SERPINA6 Corticosteroid-binding globulin in Macaca mulatta [F7F6V9]

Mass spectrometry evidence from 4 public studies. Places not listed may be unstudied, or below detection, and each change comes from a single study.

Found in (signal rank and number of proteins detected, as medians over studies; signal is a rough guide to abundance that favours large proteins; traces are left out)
- cerebrospinal fluid  rank 220 of 750 (1 study)
- seminal plasma  rank 990 of 1600 (1 study)
- skin of back  rank 1900 of 5300 (1 study)
- carotid artery  rank 1700 of 4500 (1 study)
- femoral vein  rank 1700 of 3300 (1 study)
- lung  rank 2400 of 6200 (1 study)
- aortic arch  rank 2400 of 4800 (1 study)
- thyroid gland  rank 2500 of 5000 (1 study)
- cecum  rank 3100 of 6500 (1 study)
- uterus  rank 2700 of 4800 (1 study)
- kidney  rank 3200 of 5900 (1 study)
- stomach  rank 3700 of 6600 (1 study)
- ileocecum  rank 3400 of 5300 (1 study)
- duodenum  rank 4100 of 5900 (1 study)

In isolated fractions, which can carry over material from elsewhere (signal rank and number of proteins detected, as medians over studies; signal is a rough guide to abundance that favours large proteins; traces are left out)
- amniotic fluid, depleted of abundant proteins  rank 120 of 1300 (1 study)

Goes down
- albumin-depleted amniotic fluid from pregnant rhesus macaques; gestation day 110 vs day 85: 1.7x (n=7)
- albumin-depleted amniotic fluid from pregnant rhesus macaques; gestation day 135 vs day 85: 1.7x (n=7)